## SE 29:1_18:2

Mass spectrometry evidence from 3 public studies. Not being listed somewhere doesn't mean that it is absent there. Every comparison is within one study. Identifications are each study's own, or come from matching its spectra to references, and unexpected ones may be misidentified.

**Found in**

  head (Drosophila melanogaster); 1 study
  blood plasma (Mus musculus); 1 study

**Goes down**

  plasma of female mice with experimental autoimmune encephalomyelitis | lauric acid-rich diet vs normal chow, both with vehicle | 4.6× (n=9)